Protein content of human esophageal biopsies from people with and without Barrett's esophagus (rows 1–286 of 6018)

Endoscopic biopsies were taken from the human esophagus and analysed together. They include Barrett's esophagus lesions, adjacent squamous epithelium from the same patients, and squamous epithelium from patients without Barrett's. In Barrett's esophagus the normal stratified squamous lining of the lower esophagus is replaced by a mucus-secreting columnar epithelium, a change that raises the risk of esophageal adenocarcinoma.

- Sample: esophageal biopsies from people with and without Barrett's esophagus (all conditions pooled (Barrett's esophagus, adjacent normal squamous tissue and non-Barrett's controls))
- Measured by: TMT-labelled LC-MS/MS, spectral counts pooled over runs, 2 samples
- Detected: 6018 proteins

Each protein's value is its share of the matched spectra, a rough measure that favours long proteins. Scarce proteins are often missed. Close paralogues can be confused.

| Rank | Gene | Name | Share (%) |
| --- | --- | --- | --- |
| 1 | KRT13 | Keratin, type I cytoskeletal 13 | 1.8 |
| 2 | AHNAK | Neuroblast differentiation-associated protein AHNAK | 1.7 |
| 3 | KRT4 | Keratin, type II cytoskeletal 4 | 1.6 |
| 4 | DSP | Desmoplakin | 1 |
| 5 | KRT6A | Keratin, type II cytoskeletal 6A | 0.94 |
| 6 | ALB | Albumin | 0.83 |
| 7 | PLEC | Plectin | 0.61 |
| 8 | MYH9 | Myosin-9 | 0.54 |
| 9 | PPL | Periplakin | 0.49 |
| 10 | ACTB | Actin, cytoplasmic 1 | 0.46 |
| 11 | KRT5 | Keratin, type II cytoskeletal 5 | 0.45 |
| 12 | EVPL | Envoplakin | 0.44 |
| 13 | ANXA1 | Annexin A1 | 0.42 |
| 14 | MUC5AC | Mucin-5AC | 0.4 |
| 15 | SPTAN1 | Spectrin alpha chain, non-erythrocytic 1 | 0.35 |
| 16 | FLNA | Filamin-A | 0.33 |
| 17 | CRNN | Cornulin | 0.32 |
| 18 | HBB | Hemoglobin subunit beta | 0.32 |
| 19 | DYNC1H1 | Cytoplasmic dynein 1 heavy chain 1 | 0.31 |
| 20 | HBA1 | Hemoglobin subunit alpha | 0.3 |
| 21 | MYH11 | Myosin-11 | 0.29 |
| 22 | SPRR3 | Small proline-rich protein 3 | 0.27 |
| 23 | ACTN4 | Alpha-actinin-4 | 0.26 |
| 24 | S100A8 | Protein S100-A8 | 0.26 |
| 25 | TF | Serotransferrin | 0.25 |
| 26 | SPTBN1 | Spectrin beta chain, non-erythrocytic 1 | 0.24 |
| 27 | LMNA | Prelamin-A/C | 0.24 |
| 28 | PKM | Pyruvate kinase PKM | 0.24 |
| 29 | FLNB | Filamin-B | 0.23 |
| 30 | EEF2 | Elongation factor 2 | 0.23 |
| 31 | HSPB1 | Heat shock protein beta-1 | 0.23 |
| 32 | ANXA2 | Annexin A2 | 0.23 |
| 33 | S100A9 | Protein S100-A9 | 0.22 |
| 34 | FABP5 | Fatty acid-binding protein 5 | 0.22 |
| 35 | FBN1 | Fibrillin-1 | 0.22 |
| 36 | HSP90AA1 | Heat shock protein HSP 90-alpha | 0.22 |
| 37 | GAPDH | Glyceraldehyde-3-phosphate dehydrogenase | 0.21 |
| 38 | C3 | Complement C3 | 0.21 |
| 39 | CLTC | Clathrin heavy chain 1 | 0.21 |
| 40 | COL6A3 | Collagen alpha-3(VI) chain | 0.21 |
| 41 | KRT14 | Keratin, type I cytoskeletal 14 | 0.21 |
| 42 | KRT8 | Keratin, type II cytoskeletal 8 | 0.21 |
| 43 | IQGAP1 | Ras GTPase-activating-like protein IQGAP1 | 0.21 |
| 44 | HSPA8 | Heat shock cognate 71 kDa protein | 0.21 |
| 45 | SERPINB3 | Serpin B3 | 0.2 |
| 46 | TLN1 | Talin-1 | 0.2 |
| 47 | PKP1 | Plakophilin-1 | 0.2 |
| 48 | IVL | Involucrin | 0.2 |
| 49 | EZR | Ezrin | 0.2 |
| 50 | A2ML1 | Alpha-2-macroglobulin-like protein 1 | 0.19 |
| 51 | VIM | Vimentin | 0.19 |
| 52 | ENO1 | Alpha-enolase | 0.19 |
| 53 | TGM3 | Protein-glutamine gamma-glutamyltransferase E | 0.19 |
| 54 | RRBP1 | Ribosome-binding protein 1 | 0.19 |
| 55 | HSPA5 | Endoplasmic reticulum chaperone BiP | 0.18 |
| 56 | EEF1A1 | Elongation factor 1-alpha 1 | 0.18 |
| 57 | JUP | Junction plakoglobin | 0.18 |
| 58 | FASN | Fatty acid synthase | 0.18 |
| 59 | P4HB | Protein disulfide-isomerase | 0.17 |
| 60 | HSP90B1 | Endoplasmin | 0.17 |
| 61 | PGK1 | Phosphoglycerate kinase 1 | 0.17 |
| 62 | HSPG2 | Basement membrane-specific heparan sulfate proteoglycan core protein | 0.17 |
| 63 | HSPA1A | Heat shock 70 kDa protein 1A | 0.17 |
| 64 | KRT19 | Keratin, type I cytoskeletal 19 | 0.17 |
| 65 | ATP5F1A | ATP synthase F(1) complex subunit alpha, mitochondrial | 0.17 |
| 66 | AHNAK2 | Protein AHNAK2 | 0.17 |
| 67 | VCL | Vinculin | 0.16 |
| 68 | SBSN | Suprabasin | 0.16 |
| 69 | TUBB2A | Tubulin beta-2A chain | 0.16 |
| 70 | SCEL | Sciellin | 0.16 |
| 71 | CTNNA1 | Catenin alpha-1 | 0.16 |
| 72 | SPINK5 | Serine protease inhibitor Kazal-type 5 | 0.15 |
| 73 | TRIM29 | Tripartite motif-containing protein 29 | 0.15 |
| 74 | ALDH1A1 | Aldehyde dehydrogenase 1A1 | 0.15 |
| 75 | IDH2 | Isocitrate dehydrogenase [NADP], mitochondrial | 0.15 |
| 76 | HSPD1 | 60 kDa heat shock protein, mitochondrial | 0.15 |
| 77 | ATP5F1B | ATP synthase F(1) complex subunit beta, mitochondrial | 0.15 |
| 78 | TUBA1B | Tubulin alpha-1B chain | 0.15 |
| 79 | ALDOA | Fructose-bisphosphate aldolase A | 0.15 |
| 80 | APOB | Apolipoprotein B-100 | 0.15 |
| 81 | PDCD6IP | Programmed cell death 6-interacting protein | 0.14 |
| 82 | MYH14 | Myosin-14 | 0.14 |
| 83 | KRT78 | Keratin, type II cytoskeletal 78 | 0.14 |
| 84 | VCP | Transitional endoplasmic reticulum ATPase | 0.14 |
| 85 | KRT15 | Keratin, type I cytoskeletal 15 | 0.14 |
| 86 | KRT16 | Keratin, type I cytoskeletal 16 | 0.14 |
| 87 | HADHA | Trifunctional enzyme subunit alpha, mitochondrial | 0.14 |
| 88 | YWHAZ | 14-3-3 protein zeta/delta | 0.13 |
| 89 | LRPPRC | Leucine-rich PPR motif-containing protein, mitochondrial | 0.13 |
| 90 | HSP90AB1 | Heat shock protein HSP 90-beta | 0.13 |
| 91 | PRKDC | DNA-dependent protein kinase catalytic subunit | 0.13 |
| 92 | TKT | Transketolase | 0.13 |
| 93 | CKB | Creatine kinase B-type | 0.13 |
| 94 | P0DOX5 | Immunoglobulin gamma-1 heavy chain | 0.12 |
| 95 | NNT | NAD(P) transhydrogenase, mitochondrial | 0.12 |
| 96 | ACO2 | Aconitate hydratase, mitochondrial | 0.12 |
| 97 | ALDH3A1 | Aldehyde dehydrogenase, dimeric NADP-preferring | 0.12 |
| 98 | HNRNPU | Heterogeneous nuclear ribonucleoprotein U | 0.12 |
| 99 | KRT1 | Keratin, type II cytoskeletal 1 | 0.12 |
| 100 | PDIA3 | Protein disulfide-isomerase A3 | 0.12 |
| 101 | ZNF185 | Zinc finger protein 185 | 0.12 |
| 102 | DSG3 | Desmoglein-3 | 0.12 |
| 103 | EPRS1 | Bifunctional glutamate/proline--tRNA ligase | 0.12 |
| 104 | POSTN | Periostin | 0.11 |
| 105 | APOA1 | Apolipoprotein A-I | 0.11 |
| 106 | COPA | Coatomer subunit alpha | 0.11 |
| 107 | TGM1 | Protein-glutamine gamma-glutamyltransferase K | 0.11 |
| 108 | PDIA4 | Protein disulfide-isomerase A4 | 0.11 |
| 109 | ATP4A | Potassium-transporting ATPase alpha chain 1 | 0.11 |
| 110 | EIF3A | Eukaryotic translation initiation factor 3 subunit A | 0.11 |
| 111 | CTNND1 | Catenin delta-1 | 0.11 |
| 112 | SERPINB1 | Leukocyte elastase inhibitor | 0.11 |
| 113 | PGD | 6-phosphogluconate dehydrogenase, decarboxylating | 0.11 |
| 114 | A2M | Alpha-2-macroglobulin | 0.11 |
| 115 | HDLBP | Vigilin | 0.11 |
| 116 | PRDX1 | Peroxiredoxin-1 | 0.11 |
| 117 | CAST | Calpastatin | 0.11 |
| 118 | TPM1 | Tropomyosin alpha-1 chain | 0.11 |
| 119 | FGB | Fibrinogen beta chain | 0.11 |
| 120 | GKN1 | Gastrokine-1 | 0.11 |
| 121 | GSN | Gelsolin | 0.11 |
| 122 | CALR | Calreticulin | 0.11 |
| 123 | ATP1A1 | Sodium/potassium-transporting ATPase subunit alpha-1 | 0.1 |
| 124 | PPIA | Peptidyl-prolyl cis-trans isomerase A | 0.1 |
| 125 | ECM1 | Extracellular matrix protein 1 | 0.1 |
| 126 | STIP1 | Stress-induced-phosphoprotein 1 | 0.1 |
| 127 | CAP1 | Adenylyl cyclase-associated protein 1 | 0.1 |
| 128 | HSPA9 | Stress-70 protein, mitochondrial | 0.1 |
| 129 | HNRNPA1 | Heterogeneous nuclear ribonucleoprotein A1 | 0.1 |
| 130 | EIF4A1 | Eukaryotic initiation factor 4A-I | 0.1 |
| 131 | CAPN1 | Calpain-1 catalytic subunit | 0.1 |
| 132 | ADH7 | All-trans-retinol dehydrogenase [NAD(+)] ADH7 | 0.1 |
| 133 | RPL4 | Large ribosomal subunit protein uL4 | 0.099 |
| 134 | CA2 | Carbonic anhydrase 2 | 0.099 |
| 135 | TPM4 | Tropomyosin alpha-4 chain | 0.099 |
| 136 | PKP3 | Plakophilin-3 | 0.099 |
| 137 | SERPINA1 | Alpha-1-antitrypsin | 0.099 |
| 138 | UBA1 | Ubiquitin-like modifier-activating enzyme 1 | 0.097 |
| 139 | CFL1 | Cofilin-1 | 0.097 |
| 140 | NUMA1 | Nuclear mitotic apparatus protein 1 | 0.096 |
| 141 | TPI1 | Triosephosphate isomerase | 0.096 |
| 142 | AGR2 | Anterior gradient protein 2 homolog | 0.095 |
| 143 | FGA | Fibrinogen alpha chain | 0.095 |
| 144 | MVP | Major vault protein | 0.094 |
| 145 | SFN | 14-3-3 protein sigma | 0.094 |
| 146 | NPEPPS | Puromycin-sensitive aminopeptidase | 0.094 |
| 147 | HK1 | Hexokinase-1 | 0.094 |
| 148 | SPTBN2 | Spectrin beta chain, non-erythrocytic 2 | 0.093 |
| 149 | GDI2 | Rab GDP dissociation inhibitor beta | 0.091 |
| 150 | HSPA4 | Heat shock 70 kDa protein 4 | 0.091 |
| 151 | NCL | Nucleolin | 0.09 |
| 152 | H2BC14 | Histone H2B type 1-M | 0.089 |
| 153 | XRCC5 | X-ray repair cross-complementing protein 5 | 0.089 |
| 154 | SLC25A5 | ADP/ATP translocase 2 | 0.089 |
| 155 | MSN | Moesin | 0.088 |
| 156 | ACADVL | Very long-chain specific acyl-CoA dehydrogenase, mitochondrial | 0.088 |
| 157 | GPI | Glucose-6-phosphate isomerase | 0.088 |
| 158 | CCT8 | T-complex protein 1 subunit theta | 0.088 |
| 159 | SERPINB5 | Serpin B5 | 0.088 |
| 160 | PYGB | Glycogen phosphorylase, brain form | 0.087 |
| 161 | WDR1 | WD repeat-containing protein 1 | 0.087 |
| 162 | HP | Haptoglobin | 0.087 |
| 163 | TAGLN2 | Transgelin-2 | 0.087 |
| 164 | HNRNPA2B1 | Heterogeneous nuclear ribonucleoproteins A2/B1 | 0.087 |
| 165 | PLS3 | Plastin-3 | 0.086 |
| 166 | AKR1B10 | Aldo-keto reductase family 1 member B10 | 0.086 |
| 167 | SND1 | Staphylococcal nuclease domain-containing protein 1 | 0.085 |
| 168 | CLCA4 | Calcium-activated chloride channel regulator 4 | 0.085 |
| 169 | TUFM | Elongation factor Tu, mitochondrial | 0.084 |
| 170 | CRYBG1 | Beta/gamma crystallin domain-containing protein 1 | 0.084 |
| 171 | ACTR3 | Actin-related protein 3 | 0.084 |
| 172 | RPL3 | Large ribosomal subunit protein uL3 | 0.084 |
| 173 | KTN1 | Kinectin | 0.083 |
| 174 | GSTP1 | Glutathione S-transferase P | 0.083 |
| 175 | LMO7 | LIM domain only protein 7 | 0.083 |
| 176 | HADHB | Trifunctional enzyme subunit beta, mitochondrial | 0.083 |
| 177 | C4A | Complement C4-A | 0.083 |
| 178 | CRABP2 | Cellular retinoic acid-binding protein 2 | 0.083 |
| 179 | MDH2 | Malate dehydrogenase, mitochondrial | 0.082 |
| 180 | YWHAE | 14-3-3 protein epsilon | 0.082 |
| 181 | IQGAP2 | Ras GTPase-activating-like protein IQGAP2 | 0.082 |
| 182 | SPRR1A | Cornifin-A | 0.081 |
| 183 | PGAM1 | Phosphoglycerate mutase 1 | 0.081 |
| 184 | IMMT | MICOS complex subunit MIC60 | 0.081 |
| 185 | IDH1 | Isocitrate dehydrogenase [NADP] cytoplasmic | 0.081 |
| 186 | ATP2A2 | Sarcoplasmic/endoplasmic reticulum calcium ATPase 2 | 0.081 |
| 187 | KRT18 | Keratin, type I cytoskeletal 18 | 0.08 |
| 188 | VDAC1 | Non-selective voltage-gated ion channel VDAC1 | 0.08 |
| 189 | LMNB1 | Lamin-B1 | 0.08 |
| 190 | ANXA6 | Annexin A6 | 0.079 |
| 191 | MAP4 | Microtubule-associated protein 4 | 0.078 |
| 192 | NDUFS1 | NADH-ubiquinone oxidoreductase 75 kDa subunit, mitochondrial | 0.078 |
| 193 | CCT5 | T-complex protein 1 subunit epsilon | 0.078 |
| 194 | H4C1 | Histone H4 | 0.078 |
| 195 | CKAP4 | Cytoskeleton-associated protein 4 | 0.078 |
| 196 | TNKS1BP1 | 182 kDa tankyrase-1-binding protein | 0.077 |
| 197 | AP1B1 | AP-1 complex subunit beta-1 | 0.077 |
| 198 | LMNB2 | Lamin-B2 | 0.076 |
| 199 | CCT2 | T-complex protein 1 subunit beta | 0.076 |
| 200 | RPN1 | Dolichyl-diphosphooligosaccharide--protein glycosyltransferase subunit 1 | 0.076 |
| 201 | CCT3 | T-complex protein 1 subunit gamma | 0.076 |
| 202 | HSD17B4 | Peroxisomal multifunctional enzyme type 2 | 0.076 |
| 203 | ALDH9A1 | 4-trimethylaminobutyraldehyde dehydrogenase | 0.076 |
| 204 | FCGBP | IgGFc-binding protein | 0.076 |
| 205 | RPL5 | Large ribosomal subunit protein uL18 | 0.076 |
| 206 | GLUD1 | Glutamate dehydrogenase 1, mitochondrial | 0.076 |
| 207 | DDX17 | Probable ATP-dependent RNA helicase DDX17 | 0.075 |
| 208 | GANAB | Neutral alpha-glucosidase AB | 0.075 |
| 209 | KRT6B | Keratin, type II cytoskeletal 6B | 0.075 |
| 210 | ACTN1 | Alpha-actinin-1 | 0.075 |
| 211 | ANXA5 | Annexin A5 | 0.075 |
| 212 | CTTN | Src substrate cortactin | 0.074 |
| 213 | TMSB4X | Thymosin beta-4 | 0.074 |
| 214 | HYOU1 | Hypoxia up-regulated protein 1 | 0.074 |
| 215 | AHCY | Adenosylhomocysteinase | 0.074 |
| 216 | ALDH2 | Aldehyde dehydrogenase, mitochondrial | 0.074 |
| 217 | ACTA2 | Actin, aortic smooth muscle | 0.073 |
| 218 | TAGLN | Transgelin | 0.072 |
| 219 | XRCC6 | X-ray repair cross-complementing protein 6 | 0.072 |
| 220 | COL6A1 | Collagen alpha-1(VI) chain | 0.072 |
| 221 | EEA1 | Early endosome antigen 1 | 0.072 |
| 222 | ANXA8 | Annexin A8 | 0.072 |
| 223 | EIF4G1 | Eukaryotic translation initiation factor 4 gamma 1 | 0.072 |
| 224 | NIBAN2 | Protein Niban 2 | 0.072 |
| 225 | MDH1 | Malate dehydrogenase, cytoplasmic | 0.072 |
| 226 | TCP1 | T-complex protein 1 subunit alpha | 0.071 |
| 227 | LTA4H | Leukotriene A-4 hydrolase | 0.071 |
| 228 | HNRNPK | Heterogeneous nuclear ribonucleoprotein K | 0.071 |
| 229 | H1-2 | Histone H1.2 | 0.071 |
| 230 | HMGB1 | High mobility group protein B1 | 0.071 |
| 231 | SELENBP1 | Methanethiol oxidase | 0.071 |
| 232 | CANX | Calnexin | 0.07 |
| 233 | HNRNPM | Heterogeneous nuclear ribonucleoprotein M | 0.07 |
| 234 | RACK1 | Small ribosomal subunit protein RACK1 | 0.07 |
| 235 | COPB2 | Coatomer subunit beta' | 0.07 |
| 236 | ERO1A | ERO1-like protein alpha | 0.069 |
| 237 | RPS3A | Small ribosomal subunit protein eS1 | 0.069 |
| 238 | SUCLG2 | Succinate--CoA ligase [GDP-forming] subunit beta, mitochondrial | 0.069 |
| 239 | LDHA | L-lactate dehydrogenase A chain | 0.068 |
| 240 | PPP2R1A | Serine/threonine-protein phosphatase 2A 65 kDa regulatory subunit A alpha isoform | 0.068 |
| 241 | MYO1C | Unconventional myosin-Ic | 0.068 |
| 242 | RPS3 | Small ribosomal subunit protein uS3 | 0.068 |
| 243 | LIPF | Gastric triacylglycerol lipase | 0.068 |
| 244 | HPX | Hemopexin | 0.067 |
| 245 | DHX9 | ATP-dependent RNA helicase A | 0.067 |
| 246 | ALDH6A1 | Methylmalonate-semialdehyde/malonate-semialdehyde dehydrogenase [acylating], mitochondrial | 0.067 |
| 247 | PRDX6 | Peroxiredoxin-6 | 0.067 |
| 248 | PPIB | Peptidyl-prolyl cis-trans isomerase B | 0.067 |
| 249 | COPB1 | Coatomer subunit beta | 0.067 |
| 250 | ACAT1 | Acetyl-CoA acetyltransferase, mitochondrial | 0.066 |
| 251 | MYO6 | Unconventional myosin-VI | 0.066 |
| 252 | UQCRC2 | Cytochrome b-c1 complex subunit 2, mitochondrial | 0.066 |
| 253 | SQOR | Sulfide:quinone oxidoreductase, mitochondrial | 0.066 |
| 254 | SYNE2 | Nesprin-2 | 0.066 |
| 255 | DLD | Dihydrolipoyl dehydrogenase, mitochondrial | 0.066 |
| 256 | KRT20 | Keratin, type I cytoskeletal 20 | 0.066 |
| 257 | RNH1 | Ribonuclease inhibitor | 0.066 |
| 258 | ATP5PB | ATP synthase peripheral stalk subunit b, mitochondrial | 0.066 |
| 259 | LGALS7 | Galectin-7 | 0.066 |
| 260 | MUC6 | Mucin-6 | 0.066 |
| 261 | CS | Citrate synthase, mitochondrial | 0.066 |
| 262 | DES | Desmin | 0.065 |
| 263 | RPS6 | Small ribosomal subunit protein eS6 | 0.065 |
| 264 | TALDO1 | Transaldolase | 0.065 |
| 265 | CNDP2 | Cytosolic non-specific dipeptidase | 0.065 |
| 266 | GCN1 | Stalled ribosome sensor GCN1 | 0.065 |
| 267 | TXN | Thioredoxin | 0.065 |
| 268 | PABPC1 | Polyadenylate-binding protein 1 | 0.065 |
| 269 | RPL7 | Large ribosomal subunit protein uL30 | 0.065 |
| 270 | IGHG2 | Immunoglobulin heavy constant gamma 2 | 0.065 |
| 271 | FH | Fumarate hydratase, mitochondrial | 0.065 |
| 272 | CAND1 | Cullin-associated NEDD8-dissociated protein 1 | 0.064 |
| 273 | VARS1 | Valine--tRNA ligase | 0.064 |
| 274 | HNRNPC | Heterogeneous nuclear ribonucleoproteins C1/C2 | 0.064 |
| 275 | PA2G4 | Proliferation-associated protein 2G4 | 0.064 |
| 276 | DARS1 | Aspartate--tRNA ligase, cytoplasmic | 0.064 |
| 277 | UGDH | UDP-glucose 6-dehydrogenase | 0.064 |
| 278 | CCT4 | T-complex protein 1 subunit delta | 0.064 |
| 279 | ANXA4 | Annexin A4 | 0.064 |
| 280 | CSTB | Cystatin-B | 0.063 |
| 281 | YWHAQ | 14-3-3 protein theta | 0.063 |
| 282 | PFN1 | Profilin-1 | 0.062 |
| 283 | DDX3X | ATP-dependent RNA helicase DDX3X | 0.062 |
| 284 | G6PD | Glucose-6-phosphate 1-dehydrogenase | 0.062 |
| 285 | OGDH | 2-oxoglutarate dehydrogenase complex component E1 | 0.061 |
| 286 | ALDH7A1 | Alpha-aminoadipic semialdehyde dehydrogenase | 0.061 |

The top of the list is dominated by the keratin pair typical of non-keratinizing squamous epithelium (KRT13 and KRT4), along with desmosome and cornified-envelope proteins such as desmoplakin, periplakin, envoplakin, cornulin, involucrin and SPRR3. Mucin-5AC, a gastric-type mucin characteristic of Barrett's columnar mucosa, also ranks high. Albumin, hemoglobin and transferrin come from blood in the biopsies, and myosin-11 from underlying smooth muscle; because the material mixes squamous and metaplastic tissue, the ranking reflects that blend rather than either tissue alone.